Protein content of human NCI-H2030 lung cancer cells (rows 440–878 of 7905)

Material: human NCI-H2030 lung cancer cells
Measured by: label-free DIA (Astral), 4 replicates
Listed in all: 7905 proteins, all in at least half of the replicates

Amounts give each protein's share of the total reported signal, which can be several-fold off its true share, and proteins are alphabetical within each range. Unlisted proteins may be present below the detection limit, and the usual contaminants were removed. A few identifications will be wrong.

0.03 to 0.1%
Putative protein-lysine deacylase ABHD14B (ABHD14B)
Acetyl-CoA acetyltransferase, cytosolic (ACAT2)
Acyl-coenzyme A thioesterase 13 (ACOT13)
Actin-related protein 3 (ACTR3)
Aldo-keto reductase family 1 member A1 (AKR1A1)
Alpha-aminoadipic semialdehyde dehydrogenase (ALDH7A1)
Annexin A11 (ANXA11)
Annexin A7 (ANXA7)
AP-2 complex subunit mu (AP2M1)
Actin-related protein 2/3 complex subunit 2 (ARPC2)
Actin-related protein 2/3 complex subunit 3 (ARPC3)
Actin-related protein 2/3 complex subunit 4 (ARPC4)
ATP synthase F(0) complex subunit f, mitochondrial (ATP5MF)
ATP synthase F(0) complex subunit g, mitochondrial (ATP5MG)
ATP synthase peripheral stalk subunit d, mitochondrial (ATP5PD)
ATP synthase peripheral stalk subunit OSCP, mitochondrial (ATP5PO)
Beta-2-microglobulin (B2M)
Calcyclin-binding protein (CACYBP)
Calumenin (CALU)
Caprin-1 (CAPRIN1)
Carbonyl reductase [NADPH] 1 (CBR1)
Coiled-coil domain-containing protein 124 (CCDC124)
Cyclin-dependent kinase 1 (CDK1)
MICOS complex subunit MIC19 (CHCHD3)
Cytosolic non-specific dipeptidase (CNDP2)
Calponin-2 (CNN2)
Cytochrome c oxidase subunit 6C (COX6C)
Cytochrome c1, heme protein, mitochondrial (CYC1)
D-dopachrome decarboxylase (DDT/DDTL)
ATP-dependent RNA helicase DDX1 (DDX1)
ATP-dependent RNA helicase DDX39A (DDX39A)
Spliceosome RNA helicase DDX39B (DDX39B)
ATP-dependent RNA helicase DDX3X (DDX3X/DDX3Y)
Protein DEK (DEK)
ATP-dependent RNA helicase DHX15 (DHX15)
Dihydropyrimidinase-related protein 2 (DPYSL2)
Enoyl-CoA hydratase, mitochondrial (ECHS1)
Endothelial differentiation-related factor 1 (EDF1)
Eukaryotic translation initiation factor 1A, Y-chromosomal (EIF1AY/EIF1AX)
Eukaryotic translation initiation factor 3 subunit B (EIF3B)
Eukaryotic translation initiation factor 3 subunit C (EIF3C/EIF3CL)
Eukaryotic translation initiation factor 3 subunit E (EIF3E)
Eukaryotic translation initiation factor 3 subunit F (EIF3F)
Eukaryotic translation initiation factor 3 subunit L (EIF3L)
Eukaryotic translation initiation factor 4B (EIF4B)
Eukaryotic translation initiation factor 4 gamma 1 (EIF4G1)
Eukaryotic translation initiation factor 4H (EIF4H)
Eukaryotic translation initiation factor 5 (EIF5)
Elongin-B (ELOB)
Bifunctional glutamate/proline--tRNA ligase (EPRS1)
ERO1-like protein alpha (ERO1A)
S-formylglutathione hydrolase (ESD)
Eukaryotic peptide chain release factor subunit 1 (ETF1)
Electron transfer flavoprotein subunit alpha, mitochondrial (ETFA)
Electron transfer flavoprotein subunit beta (ETFB)
Fatty acid-binding protein 5 (FABP5)
Phenylalanine--tRNA ligase beta subunit (FARSB)
Flap endonuclease 1 (FEN1)
Fumarate hydratase, mitochondrial (FH)
Peptidyl-prolyl cis-trans isomerase FKBP10 (FKBP10)
Peptidyl-prolyl cis-trans isomerase FKBP1A (FKBP1A)
Neutral alpha-glucosidase AB (GANAB)
Glutaredoxin-3 (GLRX3)
Histone H1.0 (H1-0)
Trifunctional enzyme subunit beta, mitochondrial (HADHB)
Histidine--tRNA ligase, cytoplasmic (HARS1)
HLA class I histocompatibility antigen, A alpha chain (HLA-A)
High mobility group protein B2 (HMGB2)
Heterogeneous nuclear ribonucleoprotein H (HNRNPH1)
Heterogeneous nuclear ribonucleoprotein H3 (HNRNPH3)
Hypoxanthine-guanine phosphoribosyltransferase (HPRT1)
Heat shock protein 105 kDa (HSPH1)
MICOS complex subunit MIC60 (IMMT)
Importin-5 (IPO5)
KH domain-containing, RNA-binding, signal transduction-associated protein 1 (KHDRBS1)
Far upstream element-binding protein 2 (KHSRP)
Importin subunit alpha-1 (KPNA2)
Kynureninase (KYNU)
Lysosome-associated membrane glycoprotein 2 (LAMP2)
Protein ERGIC-53 (LMAN1)
Lamin-B2 (LMNB2)
Leukotriene A-4 hydrolase (LTA4H)
DNA replication licensing factor MCM3 (MCM3)
DNA replication licensing factor MCM5 (MCM5)
DNA replication licensing factor MCM7 (MCM7)
Large ribosomal subunit protein mL39 (MRPL39)
Major vault protein (MVP)
Myb-binding protein 1A (MYBBP1A)
Myeloid-derived growth factor (MYDGF)
Unconventional myosin-Ic (MYO1C)
Ribosome quality control complex subunit NEMF (NEMF)
Normal mucosa of esophagus-specific gene 1 protein (NMES1)
Nuclear transport factor 2 (NUTF2)
Ornithine aminotransferase, mitochondrial (OAT)
Platelet-activating factor acetylhydrolase IB subunit alpha1 (PAFAH1B3)
Programmed cell death protein 6 (PDCD6)
Peptide deformylase, mitochondrial (PDF)
PDZ and LIM domain protein 5 (PDLIM5)
Prefoldin subunit 2 (PFDN2)
Purine nucleoside phosphorylase (PNP)
Inorganic pyrophosphatase (PPA1)
Peptidyl-prolyl cis-trans isomerase A-like 4G (PPIAL4G/PPIAL4H/PPIAL4A/…)
Protein phosphatase 1G (PPM1G)
Serine/threonine-protein phosphatase 5 (PPP5C)
Peroxiredoxin-4 (PRDX4)
Protein arginine N-methyltransferase 1 (PRMT1)
Pre-mRNA-processing factor 19 (PRPF19)
Pre-mRNA-processing-splicing factor 8 (PRPF8)
Proteasome subunit alpha type-4 (PSMA4)
Proteasome subunit beta type-3 (PSMB3)
Proteasome subunit beta type-9 (PSMB9)
26S proteasome regulatory subunit 7 (PSMC2)
26S proteasome regulatory subunit 6A (PSMC3)
26S proteasome regulatory subunit 6B (PSMC4)
26S proteasome regulatory subunit 8 (PSMC5)
26S proteasome regulatory subunit 10B (PSMC6)
26S proteasome non-ATPase regulatory subunit 1 (PSMD1)
26S proteasome non-ATPase regulatory subunit 11 (PSMD11)
26S proteasome non-ATPase regulatory subunit 8 (PSMD8)
Proteasome activator complex subunit 3 (PSME3)
Prostaglandin E synthase 3 (PTGES3)
Prostaglandin reductase 1 (PTGR1)
Ras-related protein Rab-7a (RAB7A)
Arginine--tRNA ligase, cytoplasmic (RARS1)
RNA-binding protein 3 (RBM3)
Protein RCC2 (RCC2)
Receptor expression-enhancing protein 5 (REEP5)
Large ribosomal subunit protein uL16 (RPL10)
Large ribosomal subunit protein eL38 (RPL38)
RRP12-like protein (RRP12)
Ribosomal L1 domain-containing protein 1 (RSL1D1)
Reticulon-3 (RTN3)
Succinate dehydrogenase [ubiquinone] flavoprotein subunit, mitochondrial (SDHA)
Protein transport protein Sec61 subunit alpha isoform 1 (SEC61A1/SEC61A2)
Protein transport protein Sec61 subunit beta (SEC61B)
Septin-7 (SEPTIN7)
Splicing factor 3B subunit 1 (SF3B1)
Splicing factor 3B subunit 6 (SF3B6)
Tricarboxylate transport protein, mitochondrial (SLC25A1)
Amino acid transporter heavy chain SLC3A2 (SLC3A2)
Large neutral amino acids transporter small subunit 1 (SLC7A5)
SRA stem-loop-interacting RNA-binding protein, mitochondrial (SLIRP)
U1 small nuclear ribonucleoprotein A (SNRPA)
Sorting nexin-12 (SNX12)
Sorting nexin-3 (SNX3)
Spectrin alpha chain, non-erythrocytic 1 (SPTAN1)
Serine/arginine-rich splicing factor 6 (SRSF6)
FACT complex subunit SSRP1 (SSRP1)
Putative protein FAM10A5 (ST13P5/ST13)
Signal transducer and activator of transcription 3 (STAT3)
Stress-induced-phosphoprotein 1 (STIP1)
Serine-threonine kinase receptor-associated protein (STRAP)
Talin-1 (TLN1)
Transmembrane emp24 domain-containing protein 10 (TMED10)
Transmembrane protein 205 (TMEM205)
Thioredoxin-related transmembrane protein 1 (TMX1)
Mitochondrial import receptor subunit TOM34 (TOMM34)
DNA topoisomerase 1 (TOP1)
Tropomyosin alpha-1 chain (TPM1)
Transformer-2 protein homolog beta (TRA2B)
Heat shock protein 75 kDa, mitochondrial (TRAP1)
Translocator protein (TSPO)
Splicing factor U2AF 65 kDa subunit (U2AF2)
Ubiquitin-conjugating enzyme E2 D3 (UBE2D3/UBE2D2)
Ubiquitin-conjugating enzyme E2 variant 1 (UBE2V1)
Vesicle-associated membrane protein-associated protein A (VAPA)
Vasodilator-stimulated phosphoprotein (VASP)
Vacuolar protein sorting-associated protein 29 (VPS29)
Vacuolar protein sorting-associated protein VTA1 homolog (VTA1)
Tryptophan--tRNA ligase, cytoplasmic (WARS1)
Y-box-binding protein 1 (YBX1)
14-3-3 protein eta (YWHAH)
Zinc finger E-box-binding homeobox 1 (ZEB1)

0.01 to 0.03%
ATP-binding cassette sub-family E member 1 (ABCE1)
ATP-binding cassette sub-family F member 2 (ABCF2)
3-ketoacyl-CoA thiolase, mitochondrial (ACAA2)
Aconitate hydratase, mitochondrial (ACO2)
Adenosine deaminase (ADA)
Adenosine kinase (ADK)
Adenylosuccinate lyase (ADSL)
S-adenosylhomocysteine hydrolase-like protein 1 (AHCYL1/AHCYL2)
Protein AHNAK2 (AHNAK2)
Apoptosis-inducing factor 1, mitochondrial (AIFM1)
Aminoacyl tRNA synthase complex-interacting multifunctional protein 2 (AIMP2)
Adenylate kinase 2, mitochondrial (AK2)
Delta-1-pyrroline-5-carboxylate synthase (ALDH18A1)
Aldehyde dehydrogenase 1A1 (ALDH1A1)
Aldehyde dehydrogenase family 3 member A2 (ALDH3A2)
Fructose-bisphosphate aldolase C (ALDOC)
Acidic leucine-rich nuclear phosphoprotein 32 family member E (ANP32E)
AP-1 complex subunit beta-1 (AP1B1/AP2B1)
AP-1 complex subunit gamma-1 (AP1G1)
AP-1 complex subunit mu-1 (AP1M1)
Acylamino-acid-releasing enzyme (APEH)
Coatomer subunit delta (ARCN1)
ADP-ribosylation factor 5 (ARF5)
Probable bifunctional dTTP/UTP pyrophosphatase/methyltransferase protein (ASMTL)
Atlastin-3 (ATL3)
Sodium/potassium-transporting ATPase subunit alpha-1 (ATP1A1)
ATP synthase F(1) complex subunit epsilon, mitochondrial (ATP5F1E/ATP5F1EP2)
BAG family molecular chaperone regulator 2 (BAG2)
Bcl-2-like protein 2 (BCL2L2/PABPN1)
Biliverdin reductase A (BLVRA)
BolA-like protein 2 (BOLA2)
Ribosome biogenesis protein BRX1 homolog (BRIX1)
Basigin (BSG)
Mitotic checkpoint protein BUB3 (BUB3)
Leydig cell tumor 10 kDa protein homolog (C19orf53)
Calpain-1 catalytic subunit (CAPN1)
Calcium-regulated heat-stable protein 1 (CARHSP1)
Chromobox protein homolog 5 (CBX5)
Cell division control protein 42 homolog (CDC42)
Cysteine and histidine-rich domain-containing protein 1 (CHORDC1)
Cytoskeleton-associated protein 4 (CKAP4)
Protein canopy homolog 2 (CNPY2)
Procollagen galactosyltransferase 1 (COLGALT1)
Coatomer subunit alpha (COPA)
Coatomer subunit beta' (COPB2)
Coronin-1C (CORO1C)
Copine-3 (CPNE3)
Casein kinase II subunit beta (CSNK2B)
Cystathionine gamma-lyase (CTH)
Cathepsin D (CTSD)
Cathepsin Z (CTSZ)
Drebrin (DBN1)
DNA damage-binding protein 1 (DDB1)
Dolichyl-diphosphooligosaccharide--protein glycosyltransferase 48 kDa subunit (DDOST)
Probable ATP-dependent RNA helicase DDX17 (DDX17)
ATP-dependent RNA helicase DDX18 (DDX18)
Probable ATP-dependent RNA helicase DDX27 (DDX27)
2,4-dienoyl-CoA reductase [(3E)-enoyl-CoA-producing], mitochondrial (DECR1)
Dehydrogenase/reductase SDR family member 4 (DHRS4)
Dihydrolipoyllysine-residue acetyltransferase component of pyruvate dehydrogenase complex, mitochondrial (DLAT)
DnaJ homolog subfamily A member 1 (DNAJA1)
DnaJ homolog subfamily C member 8 (DNAJC8)
Dedicator of cytokinesis protein 10 (DOCK10)
Dipeptidyl peptidase 3 (DPP3)
Destrin (DSTN)
Thymidylate kinase (DTYMK)
Deoxyuridine 5'-triphosphate nucleotidohydrolase, mitochondrial (DUT)
Cytoplasmic dynein 1 light intermediate chain 2 (DYNC1LI2)
Dynein light chain 2, cytoplasmic (DYNLL2/DYNLL1)
Probable rRNA-processing protein EBP2 (EBNA1BP2)
Enoyl-CoA delta isomerase 1, mitochondrial (ECI1)
Enoyl-CoA delta isomerase 2 (ECI2)
Enhancer of mRNA-decapping protein 4 (EDC4)
Eukaryotic translation elongation factor 1 epsilon-1 (EEF1E1)
EF-hand domain-containing protein D2 (EFHD2)
116 kDa U5 small nuclear ribonucleoprotein component (EFTUD2)
EH domain-containing protein 2 (EHD2)
Eukaryotic translation initiation factor 3 subunit H (EIF3H)
Eukaryotic translation initiation factor 3 subunit J (EIF3J)
Enhancer of rudimentary homolog (ERH)
RNA-binding protein EWS (EWSR1)
Acyl-CoA 6-desaturase (FADS2)
Protein FAM98B (FAM98B)
F-box only protein 2 (FBXO2)
Peptidyl-prolyl cis-trans isomerase FKBP2 (FKBP2)
Far upstream element-binding protein 1 (FUBP1)
Glutamine amidotransferase-like class 1 domain-containing protein 3, mitochondrial (GATD3)
Glutamate--cysteine ligase catalytic subunit (GCLC)
Glutamate--cysteine ligase regulatory subunit (GCLM)
Glyoxalase domain-containing protein 4 (GLOD4)
Glutamate dehydrogenase 1, mitochondrial (GLUD1)
Glia maturation factor beta (GMFB)
GMP synthase [glutamine-hydrolyzing] (GMPS)
Guanine nucleotide-binding protein G(i) subunit alpha-1 (GNAI1)
Guanine nucleotide-binding protein G(I)/G(S)/G(T) subunit beta-2 (GNB2)
Aspartate aminotransferase, cytoplasmic (GOT1)
Retinoic acid-induced protein 3 (GPRC5A)
Gelsolin (GSN)
Glutathione S-transferase omega-1 (GSTO1)
GTP-binding protein 4 (GTPBP4)
Histone H1.10 (H1-10)
Very-long-chain (3R)-3-hydroxyacyl-CoA dehydratase 2 (HACD2)
Vigilin (HDLBP)
Hexokinase-2 (HK2)
High mobility group nucleosome-binding domain-containing protein 4 (HMGN4)
Heterogeneous nuclear ribonucleoprotein H2 (HNRNPH2)
Heterogeneous nuclear ribonucleoprotein R (HNRNPR)
3-hydroxyacyl-CoA dehydrogenase type-2 (HSD17B10)
Peroxisomal multifunctional enzyme type 2 (HSD17B4)
Hypoxia up-regulated protein 1 (HYOU1)
Isoleucine--tRNA ligase, cytoplasmic (IARS1)
Insulin-like growth factor-binding protein 2 (IGFBP2)
Importin-4 (IPO4)
Integrin beta-5 (ITGB5)
Jupiter microtubule associated homolog 1 (JPT1)
Kinesin-1 heavy chain (KIF5B)
Kinectin (KTN1)
Lysosome-associated membrane glycoprotein 1 (LAMP1)
Latexin (LXN)
Core histone macro-H2A.1 (MACROH2A1)
Protein mago nashi homolog 2 (MAGOHB/MAGOH)
Dual specificity mitogen-activated protein kinase kinase 1 (MAP2K1)
Microtubule-associated protein 4 (MAP4)
Methionine--tRNA ligase, cytoplasmic (MARS1)
DNA replication licensing factor MCM2 (MCM2)
DNA replication licensing factor MCM6 (MCM6)
DNA mismatch repair protein Msh6 (MSH6)
Metallothionein-2 (MT2A/MT1E/MT1G/…)
Protein LYRIC (MTDH)
Diphosphomevalonate decarboxylase (MVD)
Myosin regulatory light chain 12B (MYL12B/MYL12A)
N-acetylneuraminate-9-phosphate synthase (NANS)
Nucleosome assembly protein 1-like 4 (NAP1L4)
Neutral cholesterol ester hydrolase 1 (NCEH1)
Nck-associated protein 1 (NCKAP1)
60S ribosome subunit biogenesis protein NIP7 homolog (NIP7)
Neurolysin, mitochondrial (NLN)
Nucleolar protein 56 (NOP56)
Puromycin-sensitive aminopeptidase (NPEPPS)
Cleavage and polyadenylation specificity factor subunit 5 (NUDT21)
ADP-sugar pyrophosphatase (NUDT5)
Nuclear pore complex protein Nup93 (NUP93)
Obg-like ATPase 1 (OLA1)
Ubiquitin thioesterase OTUB1 (OTUB1)
Platelet-activating factor acetylhydrolase IB subunit beta (PAFAH1B1)
Bifunctional 3'-phosphoadenosine 5'-phosphosulfate synthase 2 (PAPSS2)
Pterin-4-alpha-carbinolamine dehydratase (PCBD1)
Protein-L-isoaspartate(D-aspartate) O-methyltransferase (PCMT1)
28 kDa heat- and acid-stable phosphoprotein (PDAP1)
Programmed cell death protein 5 (PDCD5)
Programmed cell death 6-interacting protein (PDCD6IP)
PDZ and LIM domain protein 1 (PDLIM1)
Pescadillo homolog (PES1)
Phosphoribosylformylglycinamidine synthase (PFAS)
ATP-dependent 6-phosphofructokinase, liver type (PFKL)
Phosphoglucomutase-1 (PGM1)
Membrane-associated progesterone receptor component 1 (PGRMC1)
PHD finger-like domain-containing protein 5A (PHF5A)
Phosphatidylinositol transfer protein beta isoform (PITPNB)
1-phosphatidylinositol 4,5-bisphosphate phosphodiesterase gamma-1 (PLCG1)
Phosphomevalonate kinase (PMVK)
DNA-directed RNA polymerase III subunit RPC1 (POLR3A)
Peptidyl-prolyl cis-trans isomerase-like 1 (PPIL1)
cAMP-dependent protein kinase type I-alpha regulatory subunit (PRKAR1A)
Ribose-phosphate pyrophosphokinase 1 (PRPS1)
Proteasome subunit beta type-4 (PSMB4)
Proteasome subunit beta type-6 (PSMB6)
26S proteasome non-ATPase regulatory subunit 13 (PSMD13)
26S proteasome non-ATPase regulatory subunit 14 (PSMD14)
26S proteasome non-ATPase regulatory subunit 4 (PSMD4)
26S proteasome non-ATPase regulatory subunit 6 (PSMD6)
26S proteasome non-ATPase regulatory subunit 7 (PSMD7)
Polypyrimidine tract-binding protein 2 (PTBP2)
Poly(U)-binding-splicing factor PUF60 (PUF60)
Glycogen phosphorylase, brain form (PYGB)
Glycogen phosphorylase, liver form (PYGL)
Glutamine--tRNA ligase (QARS1)
Ras-related protein Rab-13 (RAB13)
Ras-related protein Rab-2A (RAB2A)
Ras-related protein Rab-5C (RAB5C)
Ran GTPase-activating protein 1 (RANGAP1)
Ras-related protein Rap-1A (RAP1A/RAP1B/RAP1BL)
RNA-binding protein 14 (RBM14)
RNA-binding protein 25 (RBM25)
RNA-binding protein 8A (RBM8A)
RNA-binding motif protein, X chromosome (RBMX/RBMXL1)
Regulator of chromosome condensation (RCC1)
Retinol dehydrogenase 11 (RDH11)
Ribonuclease inhibitor (RNH1)
RNA-binding protein with serine-rich domain 1 (RNPS1)
Reactive oxygen species modulator 1 (ROMO1)
Replication protein A 70 kDa DNA-binding subunit (RPA1)
Replication protein A 32 kDa subunit (RPA2)
Ribosome production factor 2 homolog (RPF2)
Large ribosomal subunit protein eL43 (RPL37A)
Dolichyl-diphosphooligosaccharide--protein glycosyltransferase subunit 2 (RPN2)
Ribonucleoside-diphosphate reductase large subunit (RRM1)
Ribonucleoside-diphosphate reductase subunit M2 (RRM2)
RNA-splicing ligase RtcB homolog (RTCB)
Protein S100-A10 (S100A10)
Protein S100-A11 (S100A11)
SUMO-activating enzyme subunit 1 (SAE1)
Small COPII coat GTPase SAR1A (SAR1A)
SAP domain-containing ribonucleoprotein (SARNP)
Ribosome maturation protein SBDS (SBDS)
Succinate dehydrogenase [ubiquinone] iron-sulfur subunit, mitochondrial (SDHB)
Protein SEC13 homolog (SEC13)
Translocation protein SEC63 homolog (SEC63)
Septin-9 (SEPTIN9)
Splicing factor 3A subunit 3 (SF3A3)
Splicing factor 3B subunit 2 (SF3B2)
Splicing factor 3B subunit 3 (SF3B3)
Sideroflexin-1 (SFXN1)
S-phase kinase-associated protein 1 (SKP1)
Mitochondrial 2-oxoglutarate/malate carrier protein (SLC25A11)
Structural maintenance of chromosomes protein 4 (SMC4)
Spermine synthase (SMS)
U5 small nuclear ribonucleoprotein 200 kDa helicase (SNRNP200)
U5 small nuclear ribonucleoprotein 40 kDa protein (SNRNP40)
U1 small nuclear ribonucleoprotein 70 kDa (SNRNP70)
U2 small nuclear ribonucleoprotein A' (SNRPA1)
Small nuclear ribonucleoprotein-associated proteins B and B' (SNRPB/SNRPN)
U2 small nuclear ribonucleoprotein B'' (SNRPB2)
Small nuclear ribonucleoprotein Sm D1 (SNRPD1)
NHP2-like protein 1 (SNU13)
Sorbitol dehydrogenase (SORD)
Sepiapterin reductase (SPR)
Spectrin beta chain, non-erythrocytic 1 (SPTBN1)
Serine/arginine repetitive matrix protein 2 (SRRM2)
Serine/arginine-rich splicing factor 10 (SRSF10)
Single-stranded DNA-binding protein, mitochondrial (SSBP1)
Translocon-associated protein subunit delta (SSR4)
Succinate--CoA ligase [ADP/GDP-forming] subunit alpha, mitochondrial (SUCLG1)
TAR DNA-binding protein 43 (TARDBP)
Tubulin-specific chaperone A (TBCA)
FAST kinase domain-containing protein 4 (TBRG4)
Transcription elongation factor A protein 1 (TCEA1)
Very-long-chain enoyl-CoA reductase (TECR)
Transferrin receptor protein 1 (TFRC)
Translation machinery-associated protein 7 (TMA7)
Transmembrane emp24 domain-containing protein 2 (TMED2)
Thymosin beta-10 (TMSB10)
Transportin-1 (TNPO1)
Mitochondrial import receptor subunit TOM40 homolog (TOMM40)
DNA topoisomerase 2-alpha (TOP2A)
Pachytene checkpoint protein 2 homolog (TRIP13)
Translin (TSN)
Tubulin beta-8 chain (TUBB8/TUBB8B/TUBB4A/…)
Terminal uridylyltransferase 4 (TUT4)
Thioredoxin domain-containing protein 17 (TXNDC17)
Splicing factor U2AF 35 kDa subunit (U2AF1)
Ubiquitin-associated protein 2-like (UBAP2L)
SUMO-conjugating enzyme UBC9 (UBE2I)
Ubiquitin-conjugating enzyme E2 L3 (UBE2L3/UBE2L5)
NEDD8-conjugating enzyme Ubc12 (UBE2M)
Ubiquitin-like protein 5 (UBL5)
Ubiquitin-fold modifier-conjugating enzyme 1 (UFC1)
UTP--glucose-1-phosphate uridylyltransferase (UGP2)
Cytochrome b-c1 complex subunit Rieske, mitochondrial (UQCRFS1/UQCRFS1P1)
Prefoldin subunit 3 (VBP1)
Non-selective voltage-gated ion channel VDAC3 (VDAC3)
Vacuolar protein sorting-associated protein 35 (VPS35)
WD repeat-containing protein 11 (WDR11)
Exportin-1 (XPO1)
Tyrosine--tRNA ligase, cytoplasmic (YARS1)
Y-box-binding protein 3 (YBX3)